**CTNNB1 (Catenin beta-1), Homo sapiens (entries 1 to 288 of 1152)**

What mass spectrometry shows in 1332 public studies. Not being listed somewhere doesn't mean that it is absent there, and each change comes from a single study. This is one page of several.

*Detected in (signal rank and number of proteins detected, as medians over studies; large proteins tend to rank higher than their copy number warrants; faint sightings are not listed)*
- K029A cells | rank 14 of 6600 (1 study)
- MNT-1 cells | rank 95 of 5800 (2 studies, 49 to 140)
- LS1034 cells | rank 140 of 7900 (1 study)
- A549-ACE2 cells (Homo sapiens with Severe acute respiratory syndrome-related coronavirus) | rank 120 of 5700 (1 study)
- premotor cortex | rank 97 of 3700 (1 study)
- outer annulus fibrosus | rank 75 of 1500 (1 study)
- HFE145 cells | rank 100 of 2400 (1 study)
- LS180 cells | rank 220 of 11000 (1 study)
- SW1463 cells | rank 210 of 8600 (1 study)
- ACH-3P cells | rank 120 of 2600 (1 study)
- induced hepatocytes | rank 190 of 5900 (1 study)
- osteoblasts | rank 220 of 7100 (1 study)
- iris | rank 140 of 2800 (1 study)
- colon goblet cells | rank 220 of 6800 (1 study)
- transplanted colon organoids | rank 180 of 4700 (1 study)
- pancreatic neuroendocrine neoplasm | rank 230 of 7000 (1 study)
- giant cell tumor of bone cells | rank 240 of 7000 (1 study)
- patient-derived glioblastoma cells | rank 190 of 4100 (1 study)
- NP/inner annulus fibrosus | rank 94 of 990 (1 study)
- renal proximal tubular epithelial cells (Homo sapiens with BK polyomavirus) | rank 260 of 7500 (1 study)
- renal proximal tubular epithelial cells | rank 270 of 7500 (1 study)
- N/TERT-1 keratinocytes | rank 270 of 6900 (1 study)
- skin tumor | rank 260 of 6500 (1 study)
- enteroids | rank 260 of 6300 (1 study)
- organotypic epidermis | rank 280 of 6700 (1 study)
- nucleus pulposus | rank 100 of 830 (1 study)
- NCI-H292 cells | rank 160 of 2000 (1 study)
- SW480 cells | rank 280 of 6500 (9 studies, middle half 160 to 360)
- NCI-H1568 cells | rank 300 of 7200 (1 study)
- lentoid bodies | rank 340 of 8700 (1 study)
- colon organoids | rank 210 of 3300 (3 studies, 210 to 640)
- hair shaft | rank 79 of 440 (3 studies, 74 to 120)
- iPSC-derived astrocytes (Homo sapiens with JC polyomavirus) | rank 330 of 7600 (1 study)
- proximal tubular epithelial cells | rank 300 of 6400 (1 study)
- iPSC-derived retinal pigment epithelium | rank 330 of 7600 (1 study)
- cortical organoids | rank 270 of 4900 (4 studies, 220 to 370)
- VL-17A cells | rank 300 of 6100 (1 study)
- inner annulus fibrosus | rank 120 of 970 (1 study)
- mesangial cells | rank 320 of 6800 (1 study)
- urothelial cells | rank 340 of 7500 (1 study)
- pluripotent stem cell-derived neurons | rank 250 of 4100 (1 study)
- BPH1 cells | rank 160 of 1600 (1 study)
- urothelial cells (Homo sapiens with BK polyomavirus) | rank 350 of 7500 (1 study)
- epidermal keratinocytes | rank 220 of 2900 (3 studies, 130 to 550)
- iPSC-derived cardiac cells | rank 330 of 6800 (1 study)
- LS174T cells | rank 280 of 4700 (2 studies, 260 to 300)
- fibroblasts (Homo sapiens with Murine respirovirus) | rank 350 of 7300 (1 study)
- BxPC-3 cells | rank 240 of 3300 (3 studies, 240 to 410)
- Hep3B2.1-7 cells | rank 340 of 6600 (1 study)
- pancreas | rank 250 of 3600 (6 studies, 89 to 590)
- jejunal enteroids | rank 350 of 6700 (1 study)
- bronchial epithelial cells (Homo sapiens with Severe acute respiratory syndrome-related coronavirus) | rank 320 of 5400 (1 study)
- differentiated neural progenitor cells | rank 330 of 5900 (1 study)
- entorhinal cortex | rank 300 of 4800 (1 study)
- embryonic stem cells | rank 370 of 7100 (6 studies, 290 to 680)
- placental villi | rank 250 of 3200 (1 study)
- Ewing sarcoma cells | rank 370 of 7300 (1 study)
- honeycomb cyst airway | rank 260 of 3500 (1 study)
- nasal epithelium ALI culture | rank 290 of 4300 (1 study)
- craniopharyngioma | rank 260 of 3600 (1 study)
- lens | rank 130 of 880 (2 studies, 120 to 140)
- perirhinal cortex | rank 320 of 4900 (1 study)
- valve interstitial cells | rank 390 of 7600 (1 study)
- hESC-derived organoids | rank 380 of 7200 (1 study)
- bronchial epithelial cells (Homo sapiens with Severe acute respiratory syndrome coronavirus 2) | rank 330 of 5400 (1 study)
- osteosarcoma cells | rank 380 of 7100 (1 study)
- epidermis | rank 210 of 2100 (4 studies, 80 to 300)
- colon mucosa | rank 280 of 3700 (4 studies, 150 to 480)
- MKN45 cells | rank 230 of 2400 (1 study)
- CA1 region of hippocampus | rank 340 of 5300 (1 study)
- placental villi (Homo sapiens with Zika virus) | rank 270 of 3200 (1 study)
- hepatic stellate cells | rank 380 of 6400 (1 study)
- hepatocyte-like cells | rank 280 of 3300 (1 study)
- Huh7 cells (Homo sapiens with SARS coronavirus) | rank 390 of 6500 (1 study)
- iPSC-derived neural cells | rank 440 of 8300 (1 study)
- interventricular septum | rank 360 of 5400 (1 study)
- colorectal cancer organoids | rank 340 of 4600 (4 studies, 300 to 470)
- left ventricle | rank 360 of 5000 (5 studies, 220 to 480)
- VCaP cells | rank 400 of 6300 (2 studies, 300 to 500)
- pancreatic duct-like organoids | rank 360 of 5200 (2 studies, 330 to 400)
- tumor | rank 400 of 6200 (1 study)
- SNU-423 cells | rank 420 of 6600 (1 study)
- astrocytes (Homo sapiens with Human immunodeficiency virus 1 with Severe acute respiratory syndrome coronavirus 2) | rank 390 of 5600 (1 study)
- Ishikawa cells | rank 380 of 5400 (2 studies, 360 to 400)
- left ventricle myocardium | rank 270 of 2700 (2 studies, 260 to 280)
- ovarian tumor | rank 450 of 7300 (3 studies, 280 to 530)
- LNCaP AI cells | rank 430 of 6700 (1 study)
- LNCaP cells | rank 370 of 5000 (8 studies, middle half 280 to 530)
- Capan-2 cells | rank 260 of 2300 (2 studies, 250 to 260)
- SU.86.86 cells | rank 480 of 7900 (1 study)
- ReN-derived astrocytes | rank 260 of 2300 (1 study)
- UPMM3 cells | rank 320 of 3200 (1 study)
- SNU-C5 cells (Homo sapiens with Escherichia coli) | rank 540 of 9100 (1 study)
- bronchial epithelial cells | rank 350 of 3700 (3 studies, 280 to 390)
- small airway | rank 300 of 2600 (1 study)
- right ventricle myocardium | rank 300 of 2600 (1 study)
- melanoma tumor | rank 300 of 2700 (1 study)
- D283 Med cells | rank 560 of 9600 (1 study)
- small intestine epithelium | rank 170 of 890 (1 study)
- DLD-1 cells | rank 360 of 3800 (9 studies, middle half 330 to 590)
- trophoblast stem cells | rank 420 of 5200 (2 studies, 200 to 650)
- neural stem cell spheroids | rank 300 of 2600 (1 study)
- jejunal enterocytes | rank 470 of 6200 (1 study)
- colorectal tumor | rank 380 of 4000 (5 studies, 220 to 780)
- UPMM2 cells | rank 330 of 3000 (1 study)
- SW620 cells | rank 430 of 5000 (6 studies, 140 to 780)
- hepatic progenitor cells | rank 350 of 3400 (1 study)
- astrocytes (Homo sapiens with Severe acute respiratory syndrome coronavirus 2) | rank 450 of 5600 (1 study)
- bone marrow stromal stem cells | rank 370 of 3700 (1 study)
- thyroid gland | rank 390 of 4000 (3 studies, 360 to 640)
- white matter | rank 310 of 2600 (5 studies, 190 to 490)
- HepG2 cells | rank 470 of 5800 (21 studies, middle half 340 to 630)
- H292 cells | rank 250 of 1700 (1 study)
- liver sinusoidal endothelial cells | rank 510 of 6800 (1 study)
- colorectal adenoma | rank 450 of 5200 (2 studies, 370 to 520)
- placenta barrier model | rank 520 of 7000 (1 study)
- prefrontal cortex | rank 440 of 5000 (2 studies)
- ovarian carcinoma | rank 420 of 4400 (1 study)
- glioblastoma tumor | rank 350 of 3100 (1 study)
- endothelial colony forming cells | rank 580 of 8300 (1 study)
- HPAF-II cells | rank 330 of 2700 (1 study)
- brain organoids (Homo sapiens with Oropouche virus) | rank 460 of 5200 (1 study)
- brain microvascular endothelial cells | rank 450 of 4900 (5 studies, 380 to 650)
- blood outgrowth endothelial cells | rank 590 of 8300 (1 study)
- epithelium overlying fibroblastic foci | rank 320 of 2500 (1 study)
- stem cell-derived cardiomyocyte aggregates | rank 410 of 4000 (1 study)
- H226 cells | rank 360 of 3100 (1 study)
- medulloblastoma tumor | rank 600 of 8300 (1 study)
- aortic endothelial cells | rank 520 of 6100 (2 studies, 300 to 740)
- TIG-3 cells | rank 540 of 6700 (1 study)
- nasal epithelium ALI culture (Homo sapiens with Severe acute respiratory syndrome coronavirus 2) | rank 440 of 4300 (1 study)
- prostate cancer organoids | rank 560 of 7100 (1 study)
- SCaBER cells | rank 490 of 5400 (1 study)
- iPSC-derived cardioids | rank 450 of 4600 (1 study)
- H4 cells | rank 480 of 5100 (1 study)
- heart left ventricle | rank 370 of 3100 (5 studies, 260 to 670)
- kidney cortex | rank 460 of 4600 (2 studies, 410 to 510)
- A549-ACE2 cells | rank 510 of 5700 (3 studies, 130 to 1300)
- SNU-C5 cells | rank 600 of 8000 (1 study)
- iPSC-derived cardiomyocytes | rank 460 of 4600 (8 studies, middle half 290 to 620)
- gastric cancer cell lines | rank 590 of 7500 (1 study)
- pancreatic ductal adenocarcinoma cells | rank 260 of 1400 (1 study)
- olfactory bulb | rank 380 of 3000 (2 studies, 240 to 520)
- HFFF-TERT fibroblasts (Homo sapiens with Vaccinia virus) | rank 580 of 6900 (2 studies, 510 to 650)
- HFFF-TERT fibroblasts | rank 580 of 6900 (2 studies, 530 to 620)
- OECM-1 cells | rank 570 of 6700 (1 study)
- brain | rank 430 of 3800 (7 studies, 200 to 1300)
- ileum | rank 420 of 3500 (1 study)
- pancreatic islets | rank 480 of 4700 (3 studies, 380 to 1200)
- midbrain organoids | rank 470 of 4400 (2 studies, 320 to 610)
- internal thoracic artery endothelial cells | rank 390 of 3000 (1 study)
- iPSC-derived neuronal cells | rank 620 of 7600 (1 study)
- HUVEC | rank 560 of 6000 (7 studies, 210 to 760)
- hippocampus | rank 460 of 4100 (4 studies, 300 to 700)
- iPSC-derived dopaminergic neurons | rank 680 of 8800 (1 study)
- stem cell-derived islets | rank 500 of 4700 (1 study)
- ventricular zone | rank 370 of 2600 (1 study)
- kidney endothelial cells | rank 670 of 8500 (1 study)
- iPSC-derived astrocytes | rank 600 of 6800 (4 studies, 210 to 2100)
- cardiac endothelial cells | rank 670 of 8400 (1 study)
- intestinal organoid monolayers (Homo sapiens with microbial community) | rank 580 of 6300 (1 study)
- cerebral cortex | rank 500 of 4600 (6 studies, 220 to 1000)
- COR-L24 cells | rank 680 of 8500 (1 study)
- SiHa cells (Homo sapiens with Human papillomavirus type 16) | rank 470 of 3900 (1 study)
- NCM460 cells | rank 270 of 1300 (1 study)
- pancreatic tumor epithelium | rank 420 of 3200 (1 study)
- meibomian gland carcinoma cells | rank 460 of 3800 (1 study)
- intestinal epithelial cell monolayers | rank 560 of 5500 (1 study)
- brain endothelial cells | rank 690 of 8500 (1 study)
- endothelial cells | rank 390 of 2700 (2 studies, 230 to 550)
- esophagus | rank 400 of 2800 (6 studies, 160 to 1600)
- jejunal mucosa | rank 610 of 6400 (1 study)
- embryoid bodies | rank 650 of 7200 (1 study)
- lung adenocarcinoma cells | rank 640 of 7100 (2 studies, 260 to 1000)
- WM239A cells | rank 640 of 7200 (1 study)
- GP2d cells | rank 610 of 6200 (1 study)
- HFFF-TERT fibroblasts (Homo sapiens with human cytomegalovirus) | rank 590 of 5800 (1 study)
- OVCAR-3 cells | rank 660 of 7300 (3 studies, 480 to 720)
- HPAC cells | rank 380 of 2400 (3 studies, 360 to 760)
- U251 cells | rank 570 of 5400 (3 studies, 270 to 1700)
- iPSC-derived myoblasts | rank 590 of 5700 (1 study)
- SW480 and SW620 cells | rank 470 of 3700 (1 study)
- lung endothelial cells | rank 720 of 8500 (1 study)
- AGS cells | rank 570 of 5300 (3 studies, 480 to 840)
- 1BR3-hTERT cells | rank 680 of 7400 (1 study)
- patient-derived tumoroids | rank 640 of 6600 (1 study)
- RCC4 cells | rank 630 of 6300 (1 study)
- pleura | rank 590 of 5500 (1 study)
- urothelial tumor cells | rank 490 of 3700 (1 study)
- synovial fibroblasts | rank 620 of 6000 (1 study)
- bladder cancer cell lines | rank 560 of 4900 (1 study)
- bile duct | rank 540 of 4600 (1 study)
- lung microvascular endothelial cells | rank 540 of 4600 (1 study)
- kidney tubular epithelial cells | rank 770 of 9200 (1 study)
- nasal mucosa | rank 400 of 2400 (2 studies, 260 to 530)
- A549-ACE2 cells (Homo sapiens with Severe acute respiratory syndrome coronavirus 2) | rank 610 of 5700 (3 studies, 100 to 1300)
- SaOS-2 cells | rank 670 of 7000 (1 study)
- MD55A3 cells | rank 710 of 7700 (1 study)
- pancreatic stellate cells | rank 530 of 4200 (1 study)
- HepAD38 cells | rank 540 of 4400 (1 study)
- lung tumor | rank 560 of 4700 (5 studies, 290 to 1700)
- fibroblasts (Homo sapiens with Human betaherpesvirus 5) | rank 670 of 6900 (1 study)
- H441 cells | rank 710 of 7600 (3 studies, 220 to 1100)
- neural stem cells | rank 740 of 8400 (2 studies, 700 to 790)
- SK-N-SH cells | rank 470 of 3300 (1 study)
- pancreatic tumor | rank 580 of 5100 (4 studies, 550 to 840)
- temporal cortex | rank 570 of 4800 (2 studies, 530 to 610)
- medulloblastoma | rank 720 of 7700 (2 studies, 570 to 870)
- LGG275 astrocytoma cells | rank 600 of 5300 (1 study)
- HCC827 cells | rank 550 of 4500 (2 studies, 400 to 700)
- esophageal epithelium | rank 410 of 2500 (1 study)
- MKN cells | rank 390 of 2200 (1 study)
- fibroblasts | rank 630 of 5700 (6 studies, 290 to 930)
- hTERT-BJ-5ta fibroblasts | rank 400 of 2300 (1 study)
- N/TERT keratinocytes | rank 570 of 4700 (1 study)
- BJ-5ta cells | rank 670 of 6400 (1 study)
- HSMM-C3 cells | rank 540 of 4100 (1 study)
- cancer cell lines | rank 720 of 7300 (1 study)
- Huh7 cells (Homo sapiens with Severe acute respiratory syndrome coronavirus 2) | rank 640 of 5900 (2 studies, 470 to 820)
- MDA-MB-468 cells | rank 630 of 5600 (5 studies, 430 to 920)
- NIH:OVCAR-3 cells | rank 590 of 4900 (1 study)
- 2102Ep cells | rank 480 of 3200 (1 study)
- iPSC-derived cortical neurons | rank 630 of 5500 (2 studies, 380 to 870)
- A-498 cells | rank 620 of 5300 (2 studies, 360 to 870)
- iPSC-derived midbrain progenitor cells | rank 690 of 6700 (1 study)
- middle temporal gyrus | rank 490 of 3200 (1 study)
- bone marrow stromal cells | rank 450 of 2800 (2 studies, 420 to 480)
- bone marrow mesenchymal stromal cells | rank 600 of 4800 (2 studies, 460 to 730)
- spleen | rank 490 of 3200 (1 study)
- prostate cancer cells | rank 580 of 4500 (4 studies, 250 to 1100)
- HCT116 cells | rank 620 of 5100 (34 studies, middle half 460 to 830)
- granulosa cells | rank 550 of 4000 (4 studies, 510 to 1500)
- induced pluripotent stem cells | rank 720 of 7000 (20 studies, middle half 510 to 880)
- high-grade glioma | rank 510 of 3500 (2 studies, 450 to 570)
- adipose-derived stem cells | rank 480 of 3100 (1 study)
- SW1710 cells | rank 440 of 2500 (1 study)
- iPS cells | rank 510 of 3400 (5 studies, 420 to 960)
- BeWo b30 cells | rank 560 of 4000 (1 study)
- RH36 cells | rank 580 of 4300 (1 study)
- melanoma | rank 760 of 7300 (3 studies, 740 to 1600)
- cardiac microtissue | rank 510 of 3300 (1 study)
- cardiac organoids | rank 650 of 5200 (2 studies, 430 to 860)
- CHLA-266 cells | rank 470 of 2700 (1 study)
- kidney tubulointerstitium | rank 740 of 6800 (1 study)
- GSC456 glioblastoma stem cells | rank 750 of 7000 (1 study)
- colon | rank 590 of 4300 (9 studies, middle half 300 to 680)
- Tig120 fibroblasts | rank 530 of 3500 (1 study)
- EGI-1 cells | rank 680 of 5800 (1 study)
- Mast97 cells | rank 840 of 8700 (1 study)
- bone marrow mesenchymal stem cells | rank 570 of 4000 (3 studies, 290 to 1100)
- glioblastoma stem cells | rank 490 of 2900 (2 studies, 230 to 750)
- cerebral organoids | rank 670 of 5400 (9 studies, middle half 420 to 900)
- gingiva | rank 340 of 1400 (1 study)
- 22Rv1 cells | rank 650 of 5100 (8 studies, middle half 420 to 1200)
- 1321N1 cells | rank 950 of 11000 (1 study)
- EA.hy926 cells | rank 810 of 7900 (2 studies, 760 to 860)
- RD cells | rank 810 of 7700 (2 studies, 520 to 1100)
- skin | rank 490 of 2900 (13 studies, middle half 390 to 850)
- HBEC3-KT cells | rank 630 of 4600 (1 study)
- umbilical vein endothelial cells | rank 680 of 5400 (5 studies, 430 to 930)
- A1847 cells | rank 620 of 4400 (1 study)
- A431/CCKBR cells | rank 560 of 3500 (1 study)
- glioma stem cells | rank 790 of 7000 (3 studies, 640 to 1000)
- olfactory neuroepithelial cells | rank 510 of 2900 (1 study)
- HCCLM3 cells | rank 720 of 5800 (1 study)
- iPSC-derived endothelial cells | rank 780 of 6700 (1 study)
- cortical plate | rank 480 of 2600 (1 study)
- 1411H cells | rank 430 of 2100 (1 study)
- Caco-2 cells (Homo sapiens with Severe acute respiratory syndrome coronavirus 2) | rank 680 of 5100 (4 studies, 440 to 910)
- KURAMOCHI cells | rank 680 of 5100 (1 study)
- KM12 cells | rank 710 of 5500 (2 studies, 640 to 790)
- sensorimotor cortex | rank 550 of 3200 (1 study)
- lung airway cells | rank 370 of 1500 (1 study)
- neuroepithelial stem cells | rank 550 of 3200 (1 study)
- HGEK-16 gingival keratinocytes (Homo sapiens with Aggregatibacter actinomycetemcomitans) | rank 560 of 3300 (1 study)
- ascending colon | rank 460 of 2300 (1 study)
- UPMD2 cells | rank 550 of 3200 (1 study)
- HLE-B3 cells | rank 660 of 4600 (1 study)
- HFFF2 cells | rank 800 of 6700 (1 study)
- VM-Cub-1 cells | rank 480 of 2400 (1 study)
- Panc 10.05 cells | rank 720 of 5500 (1 study)
- prostate | rank 500 of 2500 (3 studies, 210 to 1300)
- HBLAK cells | rank 480 of 2400 (1 study)
- BT-549 cells | rank 760 of 5900 (4 studies, 390 to 850)
- liver endothelial cells | rank 910 of 8400 (1 study)
- PNT1A cells | rank 730 of 5300 (1 study)
- Huh7 cells | rank 830 of 7000 (12 studies, middle half 660 to 1100)
- myoblasts (Homo sapiens with Zika virus) | rank 570 of 3300 (1 study)